# Emc8, ER membrane protein complex subunit 8, Rattus norvegicus

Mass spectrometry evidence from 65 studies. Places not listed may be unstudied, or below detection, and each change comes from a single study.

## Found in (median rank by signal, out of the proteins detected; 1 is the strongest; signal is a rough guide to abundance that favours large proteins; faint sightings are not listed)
• tibialis anterior muscle — #260 of 640 (1 study)
• skeletal muscle — #880 of 3400 (1 study)
• glomerulus — #1200 of 6200 (1 study)
• INS-1 832/13 cells — #930 of 3200 (1 study)
• INS-1E cells — #1700 of 10000 (1 study)
• atrial cardiomyocytes — #1200 of 4400 (1 study)
• kidney tubules — #1500 of 5900 (1 study)
• kidney — #1400 of 5100 (5 studies, 1300 to 1800)
• astrocytes — #1300 of 3700 (1 study)
• NR8383 cells — #1300 of 3700 (2 studies, 890 to 1700)
• cortical neurons — #1500 of 4700 (1 study)
• medial prefrontal cortex — #1500 of 4500 (1 study)
• INS-1 cells — #1600 of 5000 (1 study)
• submandibular gland — #1700 of 4700 (1 study)
• primary hepatocytes — #1200 of 2200 (1 study)
• lung — #1800 of 5100 (3 studies, 1700 to 2800)
• Sertoli cells — #1700 of 4400 (1 study)
• cerebellum molecular layer — #1800 of 5100 (1 study)
• liver — #1500 of 3400 (9 studies, middle half 1100 to 1700)
• PC12 cells — #1600 of 3600 (1 study)
• cultured neuronal cells — #2200 of 6300 (1 study)
• spleen — #1400 of 2600 (1 study)
• spinal cord — #2200 of 5500 (2 studies, 1500 to 2900)
• cardiomyocytes — #1800 of 4000 (3 studies, 1200 to 2100)
• R28 cells — #1900 of 4200 (1 study)
• cerebellar white matter — #2100 of 4900 (1 study)
• hippocampus — #2100 of 4800 (7 studies, 1600 to 2800)
• cardiac fibroblasts — #1700 of 2800 (1 study)
• cerebral cortex — #2100 of 3900 (1 study)
• bone marrow mesenchymal stromal cells — #2800 of 7300 (1 study)
• brain — #1900 of 3300 (7 studies, 1500 to 2700)
• lateral septum — #2100 of 3800 (1 study)
• heart left ventricle — #2000 of 3600 (2 studies, 1800 to 2300)
• testis — #1900 of 2900 (3 studies, 1700 to 1900)
• heart — #2400 of 4600 (5 studies, 1300 to 3100)
• left ventricle — #2600 of 5400 (1 study)
• frontal cortex — #2700 of 5800 (2 studies, 2700 to 2800)
• neurointermediate lobe of pituitary — #3100 of 7400 (2 studies, 2600 to 3600)
• spermatocytes — #2500 of 4300 (1 study)
• oligodendrocyte precursor cells — #2300 of 3400 (1 study)
• thymus — #2500 of 3800 (1 study)
• spermatids — #2600 of 4200 (1 study)
• right atrium — #3200 of 5700 (1 study)
• medial amygdala — #2900 of 4500 (1 study)
• nucleus accumbens — #3400 of 5900 (2 studies, 2600 to 4200)
• heart primordium — #3700 of 7200 (1 study)
• left atrium — #3300 of 5600 (1 study)
• right ventricle — #3300 of 5300 (1 study)
• primitive heart tube — #4300 of 7100 (1 study)

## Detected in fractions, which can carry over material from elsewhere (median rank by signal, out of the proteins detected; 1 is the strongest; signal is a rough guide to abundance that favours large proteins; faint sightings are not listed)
• INS-1E cells, membranes — #980 of 9300 (1 study)
• L6 myoblasts, membranes — #990 of 6200 (1 study)
• liver, microsomes — #1000 of 5400 (1 study)
• INS-1E cells, nucleus — #2500 of 9300 (1 study)

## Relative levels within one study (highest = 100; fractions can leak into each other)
• skeletal muscle 100, kidney 66, lung 40, testis 36
• fractions of INS-1E cells: membranes 100, whole 44, nucleus 27, cytoplasm 8

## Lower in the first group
• membrane-enriched fraction of rat L6 myoblast cell line differentiated into myotubes | 7-day myotubes vs undifferentiated myoblasts | 1.3-fold (n=3)

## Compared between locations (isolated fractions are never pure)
• Rattus norvegicus INS-1E cells | cytoplasm vs total lysate | 7-fold lower (n=3)
• Rattus norvegicus INS-1E cells | membrane fraction vs total lysate | 1.6-fold higher (n=3)
• Rattus norvegicus INS-1E cells | nucleus vs total lysate | 1.8-fold lower (n=3)
• Rattus norvegicus | kidney vs lung | 2.1-fold higher (n=8, technical repeats)
• Rattus norvegicus | lung vs kidney | 1.8-fold lower (n=4)
• Rattus norvegicus | skeletal muscle vs liver, both fresh frozen | 2.2-fold lower (n=4)
• Rattus norvegicus | leg muscle vs kidney | 1.7-fold higher (n=4)
• Rattus norvegicus | testis vs liver, both fresh frozen | 1.9-fold lower (n=4)
• Rattus norvegicus | testis vs kidney | 1.7-fold lower (n=4)